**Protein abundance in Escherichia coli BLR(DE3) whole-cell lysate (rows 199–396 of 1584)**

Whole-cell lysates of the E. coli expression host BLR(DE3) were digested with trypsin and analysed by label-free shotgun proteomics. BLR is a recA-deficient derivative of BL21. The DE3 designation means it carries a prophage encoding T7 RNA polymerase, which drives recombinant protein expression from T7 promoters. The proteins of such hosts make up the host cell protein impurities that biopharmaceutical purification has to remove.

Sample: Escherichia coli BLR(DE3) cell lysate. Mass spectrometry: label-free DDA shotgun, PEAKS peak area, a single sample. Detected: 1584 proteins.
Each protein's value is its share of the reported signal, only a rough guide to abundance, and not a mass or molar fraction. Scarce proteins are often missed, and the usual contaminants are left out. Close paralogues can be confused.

symbol,accession,description,abundance (ppm)
pepB,CP020368.1_prot_ARH98164.1_2383,aminopeptidase B,900
slyD,CP020368.1_prot_ARH98965.1_3184,FKBP-type peptidyl prolyl cis-trans isomerase (rotamase),890
accA,CP020368.1_prot_ARH95971.1_190,acetyl-CoA carboxylase carboxyl transferase subunit alpha,880
sodA,CP020368.1_prot_ARH99574.1_3793,superoxide dismutase Mn,870
glnS,CP020368.1_prot_ARH96411.1_630,glutamine--tRNA ligase,870
fabG,CP020368.1_prot_ARH96868.1_1087,beta-ketoacyl-ACP reductase,870
secB,CP020368.1_prot_ARH99250.1_3469,protein export chaperone,870
argG,CP020368.1_prot_ARH98797.1_3016,argininosuccinate synthase,860
hemL,CP020368.1_prot_ARH95939.1_158,glutamate-1-semialdehyde 2 1-aminomutase,850
glnA,CP020368.1_prot_ARH99534.1_3753,glutamine synthetase,850
katG,CP020368.1_prot_ARH99610.1_3829,catalase-peroxidase HPI heme b-containing,850
ppiB,CP020368.1_prot_ARH96268.1_487,peptidyl-prolyl cis-trans isomerase B (rotamase B),840
ptsH,CP020368.1_prot_ARH98063.1_2282,phosphohistidinoprotein-hexose phosphotransferasecomponent of PTS system (Hpr),830
kdsA,CP020368.1_prot_ARH96972.1_1191,3-deoxy-D-manno-octulosonate 8-phosphate synthase,820
arnB,CP020368.1_prot_ARH97928.1_2147,uridine 5'-(beta-1-threo-pentapyranosyl-4-ulose diphosphate) aminotransferase PLP-dependent,820
fadB,CP020368.1_prot_ARH99514.1_3733,3-ketoacyl-CoA thiolase (thiolase I),810
fabA,CP020368.1_prot_ARH96730.1_949,beta-hydroxydecanoyl-ACP dehydratase,810
gdhA,CP020368.1_prot_ARH97494.1_1713,glutamate dehydrogenase NADP-specific,810
yjjK,ATP-binding,putative transporter subunit of ABC superfamily: ATP-binding component,810
malP,CP020368.1_prot_ARH99037.1_3256,maltodextrin phosphorylase,800
gatD,CP020368.1_prot_ARH97766.1_1985,galactitol-1-phosphate dehydrogenase Zn-dependent and NAD(P)-binding,800
speA,CP020368.1_prot_ARH98527.1_2746,biosynthetic arginine decarboxylase PLP-binding,800
asd,CP020368.1_prot_ARH99054.1_3273,aspartate-semialdehyde dehydrogenase NAD(P)-binding,790
gyrB,CP020368.1_prot_ARH99360.1_3579,DNA gyrase subunit B,780
secA,CP020368.1_prot_ARH95879.1_98,protein translocase subunit SecA,780
purB,CP020368.1_prot_ARH96906.1_1125,adenylosuccinate lyase,760
sdhB,CP020368.1_prot_ARH96458.1_677,succinate dehydrogenase iron-sulfur subunit,760
pheS,CP020368.1_prot_ARH97447.1_1666,phenylalanine--tRNA ligase subunit alpha,760
nuoG,ubiquinone,NADH:ubiquinone oxidoreductase chain G,730
ydgH,CP020368.1_prot_ARH97334.1_1553,putative uncharacterized protein YdgH,730
artJ,CP020368.1_prot_ARH96637.1_856,arginine/ornithine ABC transporter substrate-binding protein,730
hupB,CP020368.1_prot_ARH96181.1_400,DNA-binding protein HU-beta,720
guaA,CP020368.1_prot_ARH98148.1_2367,GMP synthetase (glutamine aminotransferase),720
maeB,putative,malic enzyme: putative oxidoreductase/putative phosphotransacetylase,720
fur,CP020368.1_prot_ARH96414.1_633,ferric iron uptake regulon transcriptional repressor,720
yrdA,CP020368.1_prot_ARH98895.1_3114,bacterial transferase hexapeptide domain protein,710
manX,IIA,fused mannose-specific PTS enzymes: IIA component/IIB component,700
rpsR,CP020368.1_prot_ARH99866.1_4085,30S ribosomal subunit protein S18,700
hisJ,CP020368.1_prot_ARH97981.1_2200,histidine/lysine/arginine/ornithine transporter subunit,690
hflK,CP020368.1_prot_ARH99838.1_4057,modulator for HflB protease specific for phage lambda cII repressor,690
purD,CP020368.1_prot_ARH99667.1_3886,phosphoribosylglycinamide synthetase phosphoribosylamine-glycine ligase,690
dapA,CP020368.1_prot_ARH98118.1_2337,dihydrodipicolinate synthase,680
der,CP020368.1_prot_ARH98152.1_2371,,670
fabZ,CP020368.1_prot_ARH95966.1_185,(3R)-hydroxymyristol acyl carrier protein dehydratase,670
ftsZ,CP020368.1_prot_ARH95876.1_95,cell division protein FtsZ,660
map,CP020368.1_prot_ARH95952.1_171,methionine aminopeptidase,660
fadA,CP020368.1_prot_ARH99513.1_3732,3-ketoacyl-CoA thiolase (thiolase I),650
trpB,CP020368.1_prot_ARH97018.1_1237,tryptophan synthase beta subunit,650
aroK,CP020368.1_prot_ARH99007.1_3226,shikimate kinase I,640
nusG,CP020368.1_prot_ARH99642.1_3861,transcription termination factor,640
lrp,CP020368.1_prot_ARH96665.1_884,leucine-responsive global transcriptional regulator,640
asnA,CP020368.1_prot_ARH99407.1_3626,asparagine synthetase A,630
lamB,CP020368.1_prot_ARH99694.1_3913,maltose outer membrane porin (maltoporin),630
zwf,CP020368.1_prot_ARH97596.1_1815,glucose-6-phosphate 1-dehydrogenase,630
ackA,CP020368.1_prot_ARH97968.1_2187,acetate kinase A and propionate kinase 2,630
zapB,CP020368.1_prot_ARH99595.1_3814,FtsZ stabilizer,630
uspA,CP020368.1_prot_ARH99115.1_3334,universal stress global response regulator,630
skp,CP020368.1_prot_ARH95964.1_183,periplasmic chaperone Skp,620
nuoC,ubiquinone,NADH:ubiquinone oxidoreductase fused CD subunit,620
rluB,CP020368.1_prot_ARH97026.1_1245,23S rRNA pseudouridine(2605) synthase,610
nrdA,CP020368.1_prot_ARH97909.1_2128,ribonucleoside-diphosphate reductase 1 alpha subunit,610
gcvT,CP020368.1_prot_ARH98494.1_2713,aminomethyltransferase tetrahydrofolate-dependent subunit (T protein) of glycine cleavage complex,610
gatA,CP020368.1_prot_ARH97769.1_1988,galactitol-specific enzyme IIA component of PTS,610
fabD,CP020368.1_prot_ARH96867.1_1086,malonyl CoA-ACP transacylase,600
carA,CP020368.1_prot_ARH95813.1_32,carbamoyl-phosphate synthase small subunit,590
htpG,CP020368.1_prot_ARH96215.1_434,molecular chaperone HtpG,590
accD,CP020368.1_prot_ARH97988.1_2207,acetyl-CoA carboxylase beta (carboxyltransferase) subunit,590
cysJ,CP020368.1_prot_ARH98369.1_2588,sulfite reductase alpha subunit flavoprotein,590
greA,CP020368.1_prot_ARH98805.1_3024,transcript cleavage factor,580
ihfB,CP020368.1_prot_ARH96688.1_907,integration host factor subunit beta,580
iscU,CP020368.1_prot_ARH98170.1_2389,iron-sulfur cluster assembly scaffold protein,580
frr,CP020368.1_prot_ARH95958.1_177,ribosome recycling factor,570
lysS,CP020368.1_prot_ARH98479.1_2698,lysine--tRNA ligase,570
dnaN,CP020368.1_prot_ARH99362.1_3581,DNA polymerase III beta subunit,570
ychF,CP020368.1_prot_ARH96960.1_1179,catalase inhibitor protein,570
def,CP020368.1_prot_ARH98902.1_3121,peptide deformylase,570
pgi,CP020368.1_prot_ARH99681.1_3900,glucosephosphate isomerase,570
dacA,CP020368.1_prot_ARH96376.1_595,D-alanyl-D-alanine carboxypeptidase (penicillin-binding protein 5),560
ispG,CP020368.1_prot_ARH98156.1_2375,1-hydroxy-2-methyl-2-(E)-butenyl 4-diphosphate synthase,560
minD,CP020368.1_prot_ARH96929.1_1148,septum site-determining protein MinD,560
cyoA,CP020368.1_prot_ARH96170.1_389,cytochrome o ubiquinol oxidase subunit II,550
pepA,CP020368.1_prot_ARH99924.1_4143,multifunctional aminopeptidase A,550
yeeX,CP020368.1_prot_ARH97681.1_1900,putative uncharacterized protein YeeX,550
metK,CP020368.1_prot_ARH98531.1_2750,S-adenosylmethionine synthetase,550
ybiT,ATP-binding,putative transporter subunit of ABC superfamily: ATP-binding component,550
fumC,CP020368.1_prot_ARH97342.1_1561,fumarate hydratase (fumarase C) aerobic Class II,540
ompX,CP020368.1_prot_ARH96561.1_780,outer membrane protein X,540
trpA,CP020368.1_prot_ARH97017.1_1236,tryptophan synthase alpha subunit,540
purR,CP020368.1_prot_ARH97394.1_1613,transcriptional repressor hypoxanthine-binding,540
ppiD,CP020368.1_prot_ARH96182.1_401,periplasmic folding chaperone has an inactive PPIase domain,530
rpoZ,CP020368.1_prot_ARH99287.1_3506,RNA polymerase omega subunit,530
tolB,CP020368.1_prot_ARH96475.1_694,periplasmic protein TolB,530
sthA,CP020368.1_prot_ARH99629.1_3848,pyridine nucleotide transhydrogenase soluble,530
obgE,CP020368.1_prot_ARH98807.1_3026,GTPase involved in cell partioning and DNA repair,520
argD,CP020368.1_prot_ARH98978.1_3197,bifunctional acetylornithine aminotransferase/ succinyldiaminopimelate aminotransferase,520
ppiA,CP020368.1_prot_ARH98982.1_3201,peptidyl-prolyl cis-trans isomerase A (rotamase A),510
pgm,CP020368.1_prot_ARH96420.1_639,phosphoglucomutase,510
hldD,CP020368.1_prot_ARH99259.1_3478,ADP-L-glycero-D-mannoheptose-6-epimerase NAD(P)-binding,500
atpG,CP020368.1_prot_ARH99396.1_3615,F1 sector of membrane-bound ATP synthase gamma subunit,500
proA,CP020368.1_prot_ARH96022.1_241,gamma-glutamyl-phosphate reductase,500
udp,CP020368.1_prot_ARH99495.1_3714,uridine phosphorylase,490
raiA,CP020368.1_prot_ARH98240.1_2459,cold shock protein associated with 30S ribosomal subunit,490
bcp,CP020368.1_prot_ARH98120.1_2339,peroxiredoxin,490
murA,CP020368.1_prot_ARH98813.1_3032,UDP-N-acetylglucosamine 1-carboxyvinyltransferase,480
metQ,CP020368.1_prot_ARH95984.1_203,methionine ABC transporter substrate-binding protein MetQ,480
ilvA,CP020368.1_prot_ARH99427.1_3646,L-threonine dehydratase biosynthetic,470
gatC,CP020368.1_prot_ARH97767.1_1986,galactitol-specific enzyme IIC component of PTS,470
hfq,CP020368.1_prot_ARH99836.1_4055,global sRNA chaperone,470
deoD,CP020368.1_prot_ARI00056.1_4274,purine-nucleoside phosphorylase,470
thrC,CP020368.1_prot_ARH95785.1_4,threonine synthase,470
ribE,CP020368.1_prot_ARH96150.1_369,6 7-dimethyl-8-ribityllumazine synthase,470
ybaB,CP020368.1_prot_ARH96213.1_432,YbaB/EbfC family nucleoid-associated protein,470
argH,CP020368.1_prot_ARH99627.1_3846,argininosuccinate lyase,460
dadX,CP020368.1_prot_ARH96944.1_1163,alanine racemase catabolic,460
efp,CP020368.1_prot_ARH99813.1_4032,polyproline-specific translation elongation factor EF-P,460
tdh,CP020368.1_prot_ARH99257.1_3476,L-threonine 3-dehydrogenase NAD(P)-binding,460
rplW,CP020368.1_prot_ARH98934.1_3153,50S ribosomal subunit protein L23,460
nfuA,CP020368.1_prot_ARH99034.1_3253,Fe/S biogenesis protein putative scaffold/chaperone protein,460
ptsI,CP020368.1_prot_ARH98064.1_2283,PEP-protein phosphotransferase of PTS system (enzyme I),460
gcd,CP020368.1_prot_ARH95906.1_125,glucose dehydrogenase,460
pta,CP020368.1_prot_ARH97969.1_2188,phosphate acetyltransferase,450
lepA,CP020368.1_prot_ARH98214.1_2433,back-translocating elongation factor EF4 GTPase,450
aspA,CP020368.1_prot_ARH99805.1_4024,aspartate ammonia-lyase,450
ahpF,CP020368.1_prot_ARH96347.1_566,alkyl hydroperoxide reductase subunit F,450
ugd,CP020368.1_prot_ARH97702.1_1921,UDP-glucose 6-dehydrogenase,440
tgt,CP020368.1_prot_ARH96141.1_360,tRNA guanosine(34) transglycosylase Tgt,430
rpsU,CP020368.1_prot_ARH98688.1_2907,30S ribosomal subunit protein S21,430
rbfA,CP020368.1_prot_ARH98793.1_3012,30s ribosome binding factor,420
fldA,CP020368.1_prot_ARH96416.1_635,flavodoxin 1,420
cysP,CP020368.1_prot_ARH98073.1_2292,thiosulfate-binding protein,420
hscA,CP020368.1_prot_ARH98167.1_2386,DnaK-like molecular chaperone specific for IscU,420
slyB,CP020368.1_prot_ARH97375.1_1594,putative uncharacterized protein SlyB,420
rpoD,CP020368.1_prot_ARH98691.1_2910,RNA polymerase sigma 70 (sigma D) factor,420
ridA,CP020368.1_prot_ARH99908.1_4127,enamine/imine deaminase reaction intermediate detoxification,420
artI,CP020368.1_prot_ARH96640.1_859,arginine ABC transporter substrate-binding protein,420
fabH,CP020368.1_prot_ARH96866.1_1085,3-oxoacyl-ACP synthase III,410
nuoF,ubiquinone,NADH:ubiquinone oxidoreductase chain F,410
eda,CP020368.1_prot_ARH97594.1_1813,KHG/KDPG aldolase,410
pepQ,CP020368.1_prot_ARH99515.1_3734,proline dipeptidase,410
acrA,CP020368.1_prot_ARH96203.1_422,MexE family multidrug efflux RND transporter periplasmic adaptor subunit,400
agp,CP020368.1_prot_ARH96780.1_999,bifunctional glucose-1-phosphatase/inositol phosphatase,400
nadE,CP020368.1_prot_ARH97474.1_1693,NAD synthetase NH3/glutamine-dependent,400
ytfQ,periplasmic-binding,galactofuranose binding protein: periplasmic-binding component of ABC superfamily,390
clpP,CP020368.1_prot_ARH96177.1_396,ATP-dependent Clp protease proteolytic subunit ClpP,390
rbsB,CP020368.1_prot_ARH99413.1_3632,D-ribose ABC transporter substrate-binding protein,390
grxC,CP020368.1_prot_ARH99251.1_3470,glutaredoxin 3,380
deoB,CP020368.1_prot_ARI00055.1_4273,phosphopentomutase,370
acnA,CP020368.1_prot_ARH97037.1_1256,aconitate hydratase 1,370
suhB,CP020368.1_prot_ARH98174.1_2393,inositol monophosphatase,370
prc,CP020368.1_prot_ARH97573.1_1792,carboxy-terminal protease for penicillin-binding protein 3,370
purT,CP020368.1_prot_ARH97593.1_1812,phosphoribosylglycinamide formyltransferase 2,370
livJ,CP020368.1_prot_ARH99080.1_3299,leucine/isoleucine/valine transporter subunit,370
bamA,CP020368.1_prot_ARH95963.1_182,outer membrane protein assembly factor BamA,370
tyrB,CP020368.1_prot_ARH99712.1_3931,tyrosine aminotransferase tyrosine-repressible PLP-dependent,370
degP,CP020368.1_prot_ARH95946.1_165,periplasmic serine endoprotease DegP,370
csrA,CP020368.1_prot_ARH98299.1_2518,pleiotropic regulatory protein for carbon source metabolism,360
hslU,CP020368.1_prot_ARH99598.1_3817,molecular chaperone and ATPase component of HslUV protease,360
yfbU,CP020368.1_prot_ARH97966.1_2185,putative uncharacterized protein YfbU,360
glmS,D-fructose-6-phosphate,L-glutamine:D-fructose-6-phosphate aminotransferase,360
surA,CP020368.1_prot_ARH95834.1_53,chaperone SurA,360
argE,CP020368.1_prot_ARH99624.1_3843,acetylornithine deacetylase,360
folE,CP020368.1_prot_ARH97828.1_2047,GTP cyclohydrolase I,350
cyoB,CP020368.1_prot_ARH96169.1_388,cytochrome o ubiquinol oxidase subunit I,350
trpS,CP020368.1_prot_ARH99001.1_3220,tryptophan--tRNA ligase,350
ybgF,CP020368.1_prot_ARH96477.1_696,periplasmic TolA-binding protein,350
prfC,CP020368.1_prot_ARI00046.1_4264,peptide chain release factor RF-3,350
ihfA,CP020368.1_prot_ARH97445.1_1664,integration host factor (IHF) DNA-binding protein alpha subunit,350
proV,CP020368.1_prot_ARH98286.1_2505,glycine betaine/L-proline ABC transporter ATP-binding protein,350
yajQ,CP020368.1_prot_ARH96161.1_380,nucleotide-binding protein,350
secD,CP020368.1_prot_ARH96143.1_362,protein translocase subunit SecD,350
thrA,CP020368.1_prot_ARH95783.1_2,bifunctional aspartate kinase/homoserine dehydrogenase I,350
argB,CP020368.1_prot_ARH99626.1_3845,acetylglutamate kinase,340
crp,CP020368.1_prot_ARH98976.1_3195,cAMP-activated global transcription factor mediator of catabolite repression,340
can,CP020368.1_prot_ARH95908.1_127,carbonic anhydrase,340
clpX,CP020368.1_prot_ARH96178.1_397,ATP-dependent Clp protease ATP-binding subunit ClpX,330
yibN,CP020368.1_prot_ARH99252.1_3471,putative rhodanese-related sulfurtransferase,330
rnb,CP020368.1_prot_ARH97049.1_1268,ribonuclease II,330
rsmI,CP020368.1_prot_ARH98771.1_2990,16S rRNA C1402 2\'-O-ribose methyltransferase SAM-dependent,330
galU,CP020368.1_prot_ARH96994.1_1213,glucose-1-phosphate uridylyltransferase,330
purE,CP020368.1_prot_ARH96266.1_485,5-(carboxyamino)imidazole ribonucleotide mutase,330
vioA,CP020368.1_prot_ARH97712.1_1931,dTDP-4-amino-4 6-dideoxy-D-glucose transaminase,330
efeO,CP020368.1_prot_ARH96798.1_1017,iron uptake system component EfeO,330
yjdM,CP020368.1_prot_ARH99771.1_3990,zinc-ribbon family protein,330
hflC,CP020368.1_prot_ARH99839.1_4058,modulator for HflB protease specific for phage lambda cII repressor,320
argS,CP020368.1_prot_ARH97621.1_1840,arginyl-tRNA synthetase,320
lysC,CP020368.1_prot_ARH99680.1_3899,lysine-sensitive aspartokinase 3,320
grpE,CP020368.1_prot_ARH98256.1_2475,heat shock protein,320
ompR,CP020368.1_prot_ARH99023.1_3242,response regulator in two-component regulatory system with EnvZ,320
rnc,CP020368.1_prot_ARH98211.1_2430,,320
luxS,CP020368.1_prot_ARH98295.1_2514,S-ribosylhomocysteine lyase,320
accB,CP020368.1_prot_ARH98876.1_3095,acetyl CoA carboxylase BCCP subunit,320
pntA,CP020368.1_prot_ARH97333.1_1552,pyridine nucleotide transhydrogenase alpha subunit,320
ydfG,CP020368.1_prot_ARH97279.1_1498,NADP-dependent 3-hydroxy acid dehydrogenase,320
glyQ,CP020368.1_prot_ARH99191.1_3410,glycine tRNA synthetase alpha subunit,310
uspG,CP020368.1_prot_ARH96348.1_567,universal stress protein G,310
fmt,L-methionyl-tRNA(fMet),10-formyltetrahydrofolate:L-methionyl-tRNA(fMet) N-formyltransferase,310
dksA,CP020368.1_prot_ARH95929.1_148,RNA polymerase-binding transcription factor DksA,310
gpt,CP020368.1_prot_ARH96017.1_236,xanthine phosphoribosyltransferase,310